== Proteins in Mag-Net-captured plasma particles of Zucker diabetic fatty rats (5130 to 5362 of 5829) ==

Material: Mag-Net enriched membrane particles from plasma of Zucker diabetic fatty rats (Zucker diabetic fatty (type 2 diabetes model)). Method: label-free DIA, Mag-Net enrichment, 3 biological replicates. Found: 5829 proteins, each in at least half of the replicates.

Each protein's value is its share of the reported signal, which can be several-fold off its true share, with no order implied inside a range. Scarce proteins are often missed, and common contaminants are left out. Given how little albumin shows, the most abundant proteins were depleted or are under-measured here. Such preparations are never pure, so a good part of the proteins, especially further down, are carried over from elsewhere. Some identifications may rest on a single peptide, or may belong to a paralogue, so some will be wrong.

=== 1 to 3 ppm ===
  Abhd1, Protein ABHD1
  Abl2, Tyrosine-protein kinase
  Ace, Angiotensin-converting enzyme
  Adamdec1, ADAM-like, decysin 1
  Ado, 2-aminoethanethiol dioxygenase
  Agap1, ArfGAP with GTPase domain, ankyrin repeat and PH domain 1
  Agtpbp1, tubulin-glutamate carboxypeptidase
  Aida, Axin interactor, dorsalization associated
  Aldh5a1, Succinate-semialdehyde dehydrogenase, mitochondrial
  Alg12, Mannosyltransferase
  Alg9, Mannosyltransferase
  Alkbh3, Alpha-ketoglutarate-dependent dioxygenase alkB homolog 3
  Anxa5, Annexin A5
  Asxl1, ASXL transcriptional regulator 1
  Atp8a2, Phospholipid-transporting ATPase
  Atp8b2, Phospholipid-transporting ATPase
  B3galt1, Hexosyltransferase
  Bad, Bcl2-associated agonist of cell death
  Bbc3, Bcl-2-binding component 3
  Bhmt, Betaine--homocysteine S-methyltransferase 1
  Bok, Bcl-2-related ovarian killer protein
  Bpnt1, 3'(2'),5'-bisphosphate nucleotidase 1
  C2h1orf52, Similar to RIKEN cDNA 2410004B18
  Cables2, Cdk5 and Abl enzyme substrate 2
  Calcrl, Calcitonin gene-related peptide type 1 receptor
  Camk1d, Calcium/calmodulin-dependent protein kinase ID
  Cbx3, Chromobox 3
  Ccdc97, Coiled-coil domain containing 97
  Cd109, CD109 molecule
  Cd276, CD276 antigen
  Cdc37l1, Hsp90 co-chaperone Cdc37-like 1
  Cdh15, Cadherin 15
  Celsr2, Cadherin EGF LAG seven-pass G-type receptor 2
  Cep131, Centrosomal protein 131
  Cep350, Centrosomal protein 350
  Cep41, Centrosomal protein of 41 kDa
  Cfap58, Cilia and flagella associated protein 58
  Cnep1r1, Nuclear envelope phosphatase-regulatory subunit 1
  Col11a2, Collagen type XI alpha 2 chain
  Crlf2, Cytokine receptor-like factor 2
  Csnk1g2, Casein kinase I isoform gamma-2
  Ctsf, Cathepsin F
  Cul4b, Cullin 4B
  Cxcl12, Stromal cell-derived factor 1
  Cyp4v2, Cytochrome P450 4V2
  Dars2, Aspartate--tRNA ligase, mitochondrial
  Dcp2, Decapping mRNA 2
  Decr2, Peroxisomal 2,4-dienoyl-CoA reductase [(3E)-enoyl-CoA-producing]
  Dhrs3, Dehydrogenase/reductase 3
  Dhx57, DExH-box helicase 57
  Dtd1, D-aminoacyl-tRNA deacylase
  Dvl3, Dishevelled segment polarity protein 3
  Ecm2, Extracellular matrix protein 2
  Eefsec, Eukaryotic elongation factor, selenocysteine-tRNA-specific
  Egf, Pro-epidermal growth factor
  Eif4a3, Eukaryotic initiation factor 4A-III
  Eif4enif1, Eukaryotic translation initiation factor 4E nuclear import factor 1
  Enpp3, Ectonucleotide pyrophosphatase/phosphodiesterase family member 3
  ENSRNOG00000064132, Uncharacterized protein
  ENSRNOG00000067516, Ig-like domain-containing protein
  ENSRNOG00000068651, Lactate/malate dehydrogenase N-terminal domain-containing protein
  Extl1, Exostosin-like glycosyltransferase 1
  Fdxacb1, Ferredoxin-fold anticodon binding domain containing 1
  Fgd4, FYVE, RhoGEF and PH domain-containing protein 4
  Fkbp10, peptidylprolyl isomerase
  Fmnl1, Formin-like 1
  Fmo4, Dimethylaniline monooxygenase [N-oxide-forming] 4
  Fpgt, Fucose-1-phosphate guanylyltransferase
  Fundc1, FUN14 domain-containing protein 1
  Fxyd5, FXYD domain-containing ion transport regulator 5
  Fzd8, Frizzled-8
  Galnt10, Polypeptide N-acetylgalactosaminyltransferase 10
  Galnt6, Polypeptide N-acetylgalactosaminyltransferase
  Gkn2, Gastrokine-2
  Gpr89b, G protein-coupled receptor 89B
  Gsg1l, Germ cell-specific gene 1-like protein
  Guk1, guanylate kinase
  Hace1, E3 ubiquitin-protein ligase HACE1
  Haus1, HAUS augmin-like complex subunit 1
  Hcfc1, Host cell factor 1
  Hdac1, Histone deacetylase 1
  Hebp1, Heme binding protein 1
  Heca, Hdc homolog, cell cycle regulator
  Heph, Hephaestin
  Hhip, Hedgehog-interacting protein
  Hnrnpab, Heterogeneous nuclear ribonucleoprotein A/B
  Hnrnpll, Heterogeneous nuclear ribonucleoprotein L-like
  Htr2a, 5-hydroxytryptamine receptor 2A
  Ighmbp2, DNA-binding protein SMUBP-2
  Ikbip, Inhibitor of nuclear factor kappa-B kinase-interacting protein
  Il16, Pro-interleukin-16
  Il36g, Interleukin 36, gamma
  Il4r, Interleukin-4 receptor subunit alpha
  Immp2l, Inner mitochondrial membrane peptidase subunit 2
  Ipo8, Importin 8
  Itga4, Integrin subunit alpha 4
  Itpk1, Inositol-tetrakisphosphate 1-kinase
  Jpt1, Jupiter microtubule associated homolog 1
  Kctd7, BTB/POZ domain-containing protein KCTD7
  Kif16b, Kinesin family member 16B
  Klhl28, Kelch-like family member 28
  Klhl31, Kelch-like family member 31
  Kyat1, Kynurenine--oxoglutarate transaminase 1
  Lcmt1, Leucine carboxyl methyltransferase 1
  Lcn12, Epididymal-specific lipocalin-12
  Lgals1, Galectin-1
  LOC102549852, Ferritin light chain 1-like
  LOC108348617, Protein transport protein Sec61 subunit gamma
  Lrpap1, Alpha-2-macroglobulin receptor-associated protein
  Lrrc40, Leucine rich repeat containing 40
  Lrsam1, Leucine rich repeat and sterile alpha motif containing 1
  Lsr, Lipolysis-stimulated lipoprotein receptor
  Lztr1, Leucine-zipper-like transcription regulator 1
  Macrod1, ADP-ribose glycohydrolase MACROD1
  Mars2, Methionine--tRNA ligase, mitochondrial
  Mblac1, Metallo-beta-lactamase domain-containing protein 1
  Mcts1, Malignant T-cell-amplified sequence 1
  Mdm1, Nuclear protein MDM1
  Met, Hepatocyte growth factor receptor
  Mgat5b, alpha-1,6-mannosyl-glycoprotein 6-beta-N-acetylglucosaminyltransferase
  Mmp14, Matrix metalloproteinase-14
  Mmp28, Matrix metallopeptidase 28
  Mrc2, C-type mannose receptor 2
  Mrpl20, Mitochondrial ribosomal protein L20
  Mrpl27, Mitochondrial ribosomal protein L27
  Mrpl58, Mitochondrial ribosomal protein L58
  Mrps22, Mitochondrial ribosomal protein S22
  Mrps25, Small ribosomal subunit protein mS25
  Mrps7, Small ribosomal subunit protein uS7m
  Mtrr, Methionine synthase reductase
  Mtx3, Metaxin
  Myo1f, Myosin IF
  Myom2, Myomesin 2
  Nagpa, N-acetylglucosamine-1-phosphodiester alpha-N-acetylglucosaminidase
  Nbeal1, Neurobeachin-like 1
  Ndrg2, Protein NDRG2
  Nenf, Neudesin
  Nfatc3, Nuclear factor of activated T-cells, cytoplasmic 3
  Nmt2, Glycylpeptide N-tetradecanoyltransferase
  Nono, Non-POU domain-containing octamer-binding protein
  Nucks1, Nuclear ubiquitous casein and cyclin-dependent kinase substrate 1
  Nxn, Nucleoredoxin
  Nxpe3, Neurexophilin and PC-esterase domain family, member 3
  Odad2, Outer dynein arm docking complex subunit 2
  Osmr, Oncostatin-M-specific receptor subunit beta
  Ostm1, Osteoclastogenesis associated transmembrane protein 1
  Pank2, Pantothenate kinase 2
  Paqr3, Progestin and adipoQ receptor family member 3
  Pask, PAS domain containing serine/threonine kinase
  Pcid2, PCI domain-containing protein 2
  Pdzk1, Na(+)/H(+) exchange regulatory cofactor NHE-RF3
  Pex3, Peroxisomal biogenesis factor 3
  Pheta2, Sesquipedalian
  Phka1, Phosphorylase b kinase regulatory subunit alpha, skeletal muscle isoform
  Pik3ca, Phosphatidylinositol 4,5-bisphosphate 3-kinase catalytic subunit alpha isoform
  Pin4, Peptidyl-prolyl cis-trans isomerase
  Pisd, Phosphatidylserine decarboxylase proenzyme, mitochondrial
  Plaur, Urokinase plasminogen activator surface receptor
  Pld1, Phospholipase D1
  Pld3, 5'-3' exonuclease PLD3
  Plp2, Proteolipid protein 2
  Pnpo, Pyridoxine-5'-phosphate oxidase
  Ppil1, Peptidyl-prolyl cis-trans isomerase
  Prodh2, Hydroxyproline dehydrogenase
  Ptger3, Prostaglandin E2 receptor EP3 subtype
  Ptpmt1, Phosphatidylglycerophosphatase and protein-tyrosine phosphatase 1
  Pyroxd1, Pyridine nucleotide-disulfide oxidoreductase domain-containing protein 1
  Q6AY64, UPF0669 protein C6orf120 homolog
  R3hcc1, R3H domain and coiled-coil containing 1
  Ramp3, Receptor activity-modifying protein 3
  Rapgef1, Rap guanine nucleotide exchange factor 1
  Rb1, Retinoblastoma-associated protein
  Rbm17, Splicing factor 45
  Rnf121, Ring finger protein 121
  Rnf34, E3 ubiquitin-protein ligase RNF34
  Rpl22l1, Ribosomal protein L22 like 1
  RT1-S3, RT1 class Ib, locus S3
  S100a10, Protein S100-A10
  Serac1, Serine active site containing 1
  Setdb1, SET domain bifurcated histone lysine methyltransferase 1
  Sh2d4a, SH2 domain-containing protein 4A
  Sh3bgr, SH3 domain binding glutamate-rich protein
  Slc10a7, Sodium/bile acid cotransporter 7
  Slc1a5, Neutral amino acid transporter B(0)
  Slc2a6, Solute carrier family 2 member 6
  Slc35c2, Solute carrier family 35 member C2
  Slc37a1, Solute carrier family 37 (Glycerol-3-phosphate transporter), member 1
  Slc39a13, Zinc transporter ZIP13
  Slc67a1, Solute carrier family 22 member 18
  Slc9a6, Sodium/hydrogen exchanger 6
  Smad5, Mothers against decapentaplegic homolog 5
  Smim26, Small integral membrane protein 26
  Smn1, Survival motor neuron protein
  Snx11, Sorting nexin 11
  Snx18, Sorting nexin
  Srxn1, sulfiredoxin
  St6gal1, Beta-galactoside alpha-2,6-sialyltransferase 1
  St8sia5, Alpha-2,8-sialyltransferase 8E
  Stap2, Signal transducing adaptor family member 2
  Stard7, StAR-related lipid transfer domain containing 7
  Suco, SUN domain-containing ossification factor
  Supt16h, FACT complex subunit
  Szt2, SZT2 subunit of KICSTOR complex
  Tab3, TGF-beta activated kinase 1/MAP3K7 binding protein 3
  Tbc1d10a, TBC1 domain family, member 10a
  Tbl1xr1, TBL1X receptor 1
  Tcea1, Transcription elongation factor A protein 1
  Tecpr1, Tectonin beta-propeller repeat-containing protein 1
  Thpo, Thrombopoietin
  Tk2, Thymidine kinase 2
  Tmem129, Tmem129 protein
  Tmem144, Transmembrane protein 144
  Tmem186, Transmembrane protein 186
  Tmem62, Transmembrane protein 62
  Tnfrsf21, Tumor necrosis factor receptor superfamily member 21
  Tpk1, Thiamine pyrophosphokinase
  Trim59, Tripartite motif-containing 59
  Trmt10c, tRNA methyltransferase 10 homolog C
  Tspan8, Tetraspanin
  Txndc12, Thioredoxin domain-containing protein 12
  Uck1, Uridine-cytidine kinase
  Uqcc2, Ubiquinol-cytochrome-c reductase complex assembly factor 2
  Vars2, Valine--tRNA ligase, mitochondrial
  Vps8, VPS8 subunit of CORVET complex
  Wdfy2, WD repeat and FYVE domain containing 2
  Wnt5a, Protein Wnt-5a
  Wrap73, WD repeat containing, antisense to TP73
  Xpo5, Exportin 5
  Ypel5, Protein yippee-like
  Ythdf1, YTH domain-containing family protein
  Zdhhc6, Palmitoyltransferase
  Zfpm1, Zinc finger protein, multitype 1
  Zfyve16, Zinc finger FYVE-type containing 16